UPF0473 protein SAOUHSC_01719 (SAOUHSC_01719) in Staphylococcus aureus

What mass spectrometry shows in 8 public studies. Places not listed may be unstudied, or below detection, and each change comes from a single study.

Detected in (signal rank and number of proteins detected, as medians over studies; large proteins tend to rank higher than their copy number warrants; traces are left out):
- cultured cells  no. 340 of 1500 (8 studies, middle half 270 to 410)

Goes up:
- Staphylococcus aureus NCTC8325 cultures in Mueller-Hinton broth; stationary phase vs exponential phase: 2.4x (n=4)
- Staphylococcus aureus cultures exposed to acidic DMEM; stp deletion vs wild type: 2x (n=4)
- Staphylococcus aureus NCTC 8325 cultures in stationary growth phase; 3.13 µM I16 vs DMSO, stationary phase: 1.6x (n=3)

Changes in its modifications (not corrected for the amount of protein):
- T2 phosphorylation (Q2FXW2): Staphylococcus aureus NCTC 8325 cells; stp deletion vs wild type, both at pH 5.5: 2.7x higher (n=4)